## VIT_18s0001g14310 (Fe2OG dioxygenase domain-containing protein) in Vitis vinifera

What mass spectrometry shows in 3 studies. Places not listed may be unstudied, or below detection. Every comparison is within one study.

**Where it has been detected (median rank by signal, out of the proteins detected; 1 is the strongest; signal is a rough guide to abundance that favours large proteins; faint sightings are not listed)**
* berry mesocarp | no. 240 of 1400 (1 study)
* berry skin (Vitis vinifera with Vitis berlandieri with Vitis riparia) | no. 480 of 1000 (1 study)
* berry skin | no. 640 of 1000 (1 study)
* leaf petiole (Vitis vinifera with Grapevine red blotch virus) | no. 2200 of 4000 (1 study)

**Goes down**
* veraison vs pre-veraison — berry mesocarp of Niagara Rosada grapevine — 13-fold (n=3)
* post-veraison vs pre-veraison — berry mesocarp of Niagara Rosada grapevine — 19-fold (n=3)